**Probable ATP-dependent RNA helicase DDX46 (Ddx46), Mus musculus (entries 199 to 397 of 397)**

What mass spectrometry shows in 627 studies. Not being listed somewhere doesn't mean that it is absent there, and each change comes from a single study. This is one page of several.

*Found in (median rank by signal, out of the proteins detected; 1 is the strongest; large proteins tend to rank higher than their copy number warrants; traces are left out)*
- cortical cultures (Mus musculus with Human alphaherpesvirus 1) [#1400 of 4100 (1 study)]
- cone photoreceptors [#760 of 1100 (1 study)]
- C2C12 myotubes [#1700 of 5400 (2 studies)]
- forearm bone [#1800 of 6400 (1 study)]
- forepaw [#1400 of 3500 (1 study)]
- pancreatic cancer cells [#1900 of 7100 (1 study)]
- cerebellum [#1800 of 6000 (7 studies, 1100 to 2500)]
- cortical cultures [#1500 of 4200 (1 study)]
- hippocampal neurons [#2000 of 7300 (2 studies, 1700 to 2400)]
- cultured microglia [#2000 of 7000 (1 study)]
- glomeruli [#2400 of 9700 (1 study)]
- lens [#1300 of 3100 (2 studies, 1200 to 1500)]
- late 1-cell embryo [#1800 of 5200 (2 studies, 1500 to 2000)]
- midbrain [#1700 of 5100 (1 study)]
- intestinal epithelial cells [#2100 of 7300 (1 study)]
- colon [#1600 of 4400 (8 studies, middle half 1600 to 1800)]
- GT1-7 cells [#1600 of 3700 (1 study)]
- MII oocytes [#1900 of 5200 (2 studies, 1600 to 2200)]
- striatum [#2200 of 7200 (4 studies, 1200 to 3900)]
- pericytes [#1800 of 5000 (1 study)]
- abscess interface (Mus musculus with Staphylococcus aureus) [#1200 of 2200 (1 study)]
- splenic red pulp macrophages [#2100 of 6400 (1 study)]
- morula [#1700 of 4300 (2 studies, 1200 to 2200)]
- astrocytes [#2200 of 6800 (2 studies, 2100 to 2200)]
- small intestine [#2000 of 6000 (2 studies, 1500 to 2600)]
- pancreatic islets [#2000 of 5900 (5 studies, 1600 to 2300)]
- activated T cells [#1300 of 2300 (1 study)]
- pancreas [#2300 of 7400 (2 studies, 1400 to 3200)]
- Pfa1 embryonic fibroblasts [#1200 of 1900 (1 study)]
- calvaria [#1800 of 4600 (1 study)]
- liver [#1900 of 5300 (67 studies, middle half 1300 to 2600)]
- nucleus pulposus [#1800 of 4300 (1 study)]
- kidney [#2100 of 5800 (18 studies, middle half 1800 to 2600)]
- MIN6 cells [#2100 of 5600 (2 studies, 1100 to 3000)]
- 3T3-L1 adipocytes [#1500 of 3000 (1 study)]
- Hoxb8-derived neutrophils [#1800 of 3900 (1 study)]
- retinal progenitor cells [#2000 of 4700 (1 study)]
- brain endothelial cells [#1900 of 4300 (5 studies, 1400 to 2200)]
- fetal liver HSPCs [#1800 of 3800 (1 study)]
- cecal submucosal edema [#1300 of 2100 (1 study)]
- kidney abscess (Mus musculus with Staphylococcus aureus) [#1300 of 2100 (1 study)]
- cardiomyocytes [#2200 of 5800 (2 studies, 1600 to 2800)]
- subcutaneous adipose tissue [#2300 of 6200 (2 studies, 2100 to 2500)]
- visceral adipose tissue [#2300 of 6300 (2 studies, 2100 to 2600)]
- back skin [#1800 of 3600 (1 study)]
- sciatic nerve [#2500 of 7000 (3 studies, 1900 to 4000)]
- full-grown oocytes [#1900 of 4200 (1 study)]
- tenocytes [#2400 of 6200 (1 study)]
- pancreatic ductal adenocarcinoma xenograft (Homo sapiens with Mus musculus) [#1600 of 2800 (1 study)]
- gonadal white adipocytes [#2600 of 7600 (1 study)]
- thoracic aorta [#2700 of 7900 (1 study)]
- brain [#2300 of 5900 (30 studies, middle half 1300 to 3000)]
- gonadal adipose tissue [#2500 of 6400 (1 study)]
- bone marrow-derived dendritic cells (Mus musculus with Murine coronavirus) [#1600 of 2600 (1 study)]
- intestinal crypts [#1900 of 3800 (2 studies, 1400 to 2400)]
- bone marrow-derived dendritic cells [#1700 of 2900 (2 studies, 1700 to 1800)]
- kidney tubules [#2500 of 6100 (2 studies)]
- lymph node fibroblastic reticular cells [#1700 of 2800 (1 study)]
- granulosa cells [#1800 of 3200 (1 study)]
- dentate gyrus [#2200 of 4700 (1 study)]
- primary hepatocytes [#2300 of 4900 (2 studies, 2100 to 2400)]
- muscle [#1900 of 3500 (1 study)]
- frontal cortex [#2400 of 5400 (2 studies)]
- heart [#2300 of 4800 (14 studies, middle half 1800 to 2900)]
- brown adipose tissue [#2400 of 5300 (6 studies, 1100 to 3500)]
- heart left ventricle [#2100 of 4000 (2 studies, 1600 to 2500)]
- primary neurons [#3200 of 9200 (1 study)]
- calvarial osteoblasts [#2300 of 4800 (1 study)]
- cecum [#2200 of 4200 (1 study)]
- olfactory bulb [#2100 of 3600 (3 studies, 1400 to 2500)]
- quadriceps muscle [#2200 of 4000 (1 study)]
- right atrium [#2600 of 5500 (2 studies, 2300 to 3000)]
- sperm [#2400 of 4700 (2 studies, 2200 to 2700)]
- hippocampus [#2600 of 5100 (22 studies, middle half 2000 to 3300)]
- left atrium [#2700 of 5300 (2 studies, 2400 to 3100)]
- cortico-hippocampal neurons [#2300 of 3800 (1 study)]
- oocytes [#2300 of 3700 (3 studies, 760 to 2400)]
- circle of Willis [#2500 of 4000 (1 study)]
- epididymal white adipose tissue [#2900 of 5500 (4 studies, 1900 to 4200)]
- aorta [#2700 of 4600 (2 studies, 2600 to 2800)]
- skeletal muscle [#2400 of 3700 (5 studies, 900 to 3600)]
- muscle-tendon junction [#2300 of 3400 (1 study)]
- left ventricle [#2800 of 4800 (2 studies)]
- hypothalamus [#3300 of 6600 (4 studies, 1800 to 4700)]
- hippocampal CA pyramidal cell layer [#2500 of 3800 (1 study)]
- adipose tissue [#3300 of 6500 (1 study)]
- right ventricle [#2900 of 4900 (2 studies, 2800 to 3000)]
- nucleus accumbens [#3100 of 5400 (1 study)]
- subcutaneous white adipose tissue [#3300 of 6100 (3 studies, 2500 to 3300)]
- soleus muscle [#3300 of 5000 (2 studies, 3300 to 3400)]

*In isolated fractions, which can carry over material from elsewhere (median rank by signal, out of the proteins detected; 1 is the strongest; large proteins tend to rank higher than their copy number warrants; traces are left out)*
- forebrain excitatory neurons, nucleus [#64 of 2100 (1 study)]
- liver, nucleus [#82 of 2800 (1 study)]
- liver, pericentric heterochromatin [#85 of 2100 (1 study)]
- brain, nucleus [#120 of 3100 (1 study)]
- embryonic stem cells, chromatin [#160 of 3400 (6 studies, 110 to 810)]
- embryonic stem cells, nuclear extract [#160 of 3200 (2 studies, 100 to 220)]
- early differentiated embryonic stem cells, chromatin [#180 of 4200 (1 study)]
- epiblast stem cells, chromatin [#190 of 4000 (1 study)]
- brain, RNA-bound proteins (XRNAX) [#120 of 670 (1 study)]
- brain, pericentric heterochromatin [#270 of 2800 (1 study)]
- iKras PDAC cells, RNA-bound proteins (OOPS interface) [#290 of 2200 (1 study)]
- testis, 80S ribosomes [#240 of 1300 (1 study)]
- embryonic fibroblasts, chromatin gradient fraction 2 [#310 of 1900 (1 study)]
- C2C12 cells, nucleus [#550 of 5800 (1 study)]
- liver, post-nuclear supernatant [#470 of 3800 (1 study)]
- liver, extracellular matrix [#450 of 2800 (1 study)]
- M1 myeloid leukemia cells, cell surface [#270 of 990 (1 study)]
- embryonic stem cells, nucleus [#570 of 4200 (3 studies, 470 to 630)]
- T-cell blasts, exosomes [#500 of 3100 (1 study)]
- bone marrow, cytoplasm [#800 of 7300 (1 study)]
- embryonic stem cells, mitotic chromosomes [#540 of 3100 (1 study)]
- retina outer nuclear layer, outer nuclear layer [#570 of 3200 (1 study)]
- pluripotent stem cells, chromatin [#760 of 5600 (1 study)]
- cerebral cortex, cytosol [#980 of 8200 (1 study)]
- SCLC cells, extracellular vesicles [#540 of 2300 (1 study)]
- MH-S cells, extracellular vesicles [#740 of 4300 (1 study)]
- pachytene/diplotene/diakinesis spermatocytes, chromatin [#520 of 2000 (1 study)]
- liver, nuclear extract [#930 of 6500 (1 study)]
- hippocampus, cytosol [#1100 of 7800 (1 study)]
- stem cells, chromatin [#840 of 4300 (1 study)]
- small intestinal epithelial cells, membranes [#1100 of 6400 (1 study)]
- mesothelial cells, membranes [#1100 of 6000 (1 study)]
- kidney, nuclear extract [#1200 of 7200 (1 study)]
- lung, nuclear extract [#1300 of 7400 (1 study)]
- hepatic stellate cells, membranes [#960 of 3900 (1 study)]
- retina, membranes [#1000 of 4200 (1 study)]
- mesothelial cells, cytosol [#1000 of 4200 (1 study)]
- T-cell blasts, T-cell immunological synaptosomes [#980 of 3300 (1 study)]
- bone marrow neutrophils, neutrophil extracellular traps [#1300 of 4600 (1 study)]
- small intestinal epithelial cells, cytosol [#1400 of 4900 (1 study)]
- C2C12 cells, cytoplasm [#1800 of 6900 (1 study)]
- cerebral cortex, synaptoneurosomes [#2200 of 8600 (1 study)]
- brain microvessels, microvascular fragments [#2300 of 9100 (1 study)]
- liver, cytoplasm [#2000 of 6600 (1 study)]
- bone marrow, membranes [#2300 of 8500 (1 study)]

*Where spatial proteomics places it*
- nucleus [liver]

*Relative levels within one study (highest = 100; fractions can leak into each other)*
- kidney 100, liver 76, brain 43
- blastocyst 100, 8-cell embryo 65, morula 65, late 2-cell embryo 50, down to MII oocytes 45
- liver nucleus 100, liver pericentric heterochromatin 88, brain nucleus 56, brain pericentric heterochromatin 25
- microglia 100, BV-2 cells 30, cultured microglia 21
- bone marrow 100, spleen 97, liver 88, small intestine 87, down to heart 34
- paw skin 100, dorsal root ganglion 65, sciatic nerve 31, dorsal spinal cord 31
- cerebellum 100, olfactory bulb 75, hippocampus 60, frontal cortex 56, down to striatum 44
- fractions of 4T1 cells: small extracellular vesicles 100, large extracellular vesicles 61, blebbisomes 43, 2800 g pellet 37

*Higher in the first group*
- blastocysts from C57BL/6J female x PWK/PhJ male mice, cultured in vitro from 8-cell embryos vs full-grown oocytes of C57BL/6J female mice; blastocyst vs full-grown oocyte: 8x (n=2)
- cultured mouse cells with mutant ZNG1 vs cultured mouse cells with wild-type ZNG1; ZNG1 mutant vs wild type, both with Beng50: 1.6x (n=4)
- epididymal visceral white adipose tissue of mice; 4 weeks high-fat diet then 4 weeks chow vs 8 weeks regular chow: 2.6x (n=5)
- oocyte-like cells (mini-oocytes) induced in culture from mouse embryonic stem cells vs fully grown oocytes collected from ovaries of mice; 4F mini-oocytes (day 21) vs in vivo fully grown oocytes: 2.8x (n=3)
- oocyte-like cells (mini-oocytes) induced in culture from mouse embryonic stem cells vs fully grown oocytes collected from ovaries of mice; 8F mini-oocytes (day 21) vs in vivo fully grown oocytes: 1.9x (n=3)
- mouse NIH-3T3 fibroblasts; valinomycin vs vehicle: 2.8x (n=3)
- primary hepatocytes isolated from liver of adult male C57BL/6NTac mice and 2D-cultured vs liver of adult male C57BL/6NTac mice; 24 h 2D culture of primary hepatocytes vs whole liver: 1.7x (n=8)

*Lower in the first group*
- chromatin purified by SPACE from 46C mouse embryonic stem cells; 2i + LIF medium vs serum + LIF medium: 1.7x (n=2)
- mouse embryonic stem cell-derived gastruloids; 48 h vs 0 h: 1.5x (n=3)
- kidney of C57BL/6J mice; 4 weeks vs 1 week of age: 1.5x (n=10)
- whole lenses of postnatal day 1 C57BL/6J mice vs whole lenses of embryonic day 15.5 C57BL/6J mice; postnatal day 1 vs embryonic day 15.5, wild type: 1.3x (n=3)
- cytoplasmic fraction of livers from 3-month-old C57BL/6 mice; hepatocyte-specific Atg7 knockout vs control: 1.8x
- cultured primary mouse mast cells; IgE and IL-4 vs untreated: 1.5x (n=4)
- mouse NIH-3T3 fibroblasts; valinomycin with oleic acid vs valinomycin alone: 2.2x (n=3)
- oocytes isolated from mouse ovaries; postnatal day 5 vs day 2: 1.6x (n=6)
- oocytes isolated from mouse ovaries; postnatal day 15 vs day 10: 2.2x (n=6)
- pancreatic islets of female mice; beta-cell Vps41 knockout vs floxed control: 1.5x (n=3)

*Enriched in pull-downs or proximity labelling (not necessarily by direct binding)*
- brain tissue of wild-type and R6/2 Huntington's disease model mice, co-immunoprecipitation; anti-RBM5 mouse antibody pull-down vs no-antibody control, wild type: 5.5x (n=4)
- brain tissue of wild-type and R6/2 Huntington's disease model mice, co-immunoprecipitation; anti-RBM5 rabbit antibody pull-down vs no-antibody control, wild type: 12x (n=4)
- BiCAP GFP-trap pull-downs of FAM134B1-Venus fragment complexes from C2C12 myotubes; FAM134B1/FAM134B2 complex pull-down vs uninduced control: 2.1x (n=4)
- streptavidin pull-downs of biotinylated proteins from nuclei of mouse embryonic stem cells; full-length ZFP57-TurboID pull-down vs TurboID alone: 2.2x (n=4)
- ChIP pull-downs of crosslinked chromatin from mouse R1E embryonic stem cells; TRF2 ChIP vs IgG ChIP: 2.3x (n=4)
- streptavidin pull-downs from mouse embryonic stem cells expressing a p300 proximity-labelling fusion; biotin-labelled p300 proximity pull-down vs no-biotin control: 5.6x (n=6)
- streptavidin pull-downs from mouse embryonic stem cells; mTurbo-RBM7 (10 min biotin) vs untagged cells (10 min biotin): 5x (n=3)
- anti-GR chromatin pull-downs from liver of mice on a high-fat diet vs anti-IgG chromatin pull-downs from liver of mice on a high-fat diet; GR ChIP vs IgG ChIP, high-fat diet: 2.1x (n=3)
- ChIP pull-downs of crosslinked chromatin from mouse liver; TRF2 ChIP vs IgG ChIP: 26x (n=4)
- RIME antibody pull-downs from mouse Neuro-2a cells; anti-ARGLU1 pull-down vs IgG, both vehicle-treated: 10x (n=2)
- streptavidin pull-downs of biotinylated proteins from S-phase synchronized mouse NIH3T3 cells; MCM2-TurboID pull-down vs control: 68x (n=2)
- streptavidin pull-downs of biotinylated proteins from S-phase synchronized mouse NIH3T3 cells; POLE3-TurboID pull-down vs control: 66x (n=2)
- streptavidin pull-downs of biotinylated proteins from S-phase synchronized mouse NIH3T3 cells; POLE4-TurboID pull-down vs control: 21x (n=2)
- nucleic acid affinity pull-downs from lysates of mouse RAW 264.7 macrophages; 5' triphosphate ssRNA vs 5' hydroxyl ssRNA: 8600x (n=4)
- nucleic acid affinity pull-downs from lysates of mouse RAW 264.7 macrophages; 5' triphosphate dsRNA vs 5' hydroxyl dsRNA: quantified only in dsRNA-PPP (n=4)
- anti-EED pull-downs from mouse trophoblast stem cells; EED pull-down from wild-type vs Eed knockout cells: 3.1x (n=3)

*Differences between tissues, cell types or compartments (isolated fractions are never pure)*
- Mus musculus; brain capillary fraction vs whole brain lysate: 2.2x higher (n=4)
- Mus musculus; isolated brain endothelial cells vs full brain tissue: 2.7x higher (n=4)
- Mus musculus; cerebellum vs frontal cortex: 1.6x higher (n=8)
- Mus musculus; dentate gyrus granule cells vs CA pyramidal cells: 3.5x higher (n=2)
- Mus musculus; dorsal spinal cord vs dorsal root ganglia: 2.1x lower (n=6)
- fractions of E14 mouse embryonic stem cells; nuclear extract vs cytosolic fraction: 6.3x higher (n=2)
- Mus musculus; kidney vs brain: 2.3x higher (n=2)
- Mus musculus; liver vs brain: 1.8x higher (n=2)
- Mus musculus nuclear extract; lung vs liver, ZT7: 2.2x lower (n=3)
- Mus musculus; outer nuclear layer vs photoreceptor segments, in control mice: 28x higher (n=6)
- Mus musculus; epithelial cell-enriched fraction vs whole jejunum tissue: 1.6x lower (n=9)
- Mus musculus T-cell blasts; TIS vs parental cell lysate: 1.6x lower (n=3)
- Mus musculus T-cell blasts; exosomes vs parental cell lysate: 2.5x higher (n=3)
- Mus musculus T-cell blasts; exosomes vs parental cell lysate: 1.8x higher (n=3)
- soleus muscle of mice, dissected into parts; tendon vs central muscle: 2.5x lower (n=4)

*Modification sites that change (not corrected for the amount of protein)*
- S106 phosphorylation (Q569Z5): hippocampus of adult male C57BL/6N mice; pilocarpine-induced status epilepticus vs mock treatment, both 4 h after, diazepam given to both: 3.3x higher (n=4)
- S106 phosphorylation (Q569Z5): hippocampus of adult male C57BL/6N mice; pilocarpine-induced status epilepticus vs mock treatment, both 24 h after, diazepam given to both: 7.9x higher (n=4)
- S199 phosphorylation (Q569Z5): hippocampus of adult male C57BL/6N mice; pilocarpine-induced status epilepticus vs mock treatment, both 4 h after, diazepam given to both: 1.6x higher (n=4)
- S767 phosphorylation (F8WHR6): cultured hippocampal neurons from mouse embryos (DIV21); high KCl (56 mM, 5 min) vs low KCl (5.6 mM, 5 min): 2.8x higher (n=4)
- S771 phosphorylation (Q569Z5): hippocampus of adult male C57BL/6N mice; pilocarpine-induced status epilepticus vs mock treatment, both 24 h after, diazepam given to both: 1.4x lower (n=4)
- S79 phosphorylation (Q569Z5): cortex of 4-6 week-old mice; TrkC D240A;D242A knock-in vs wild type: 1.6x lower (n=4)
- S804 phosphorylation (Q569Z5): mouse NMuMG mammary epithelial cells stably expressing the indicated construct; Fgfr2 lacking exon 18 fused to Bicc1 vs full-length Fgfr2 fused to Bicc1: 1.5x lower (n=3)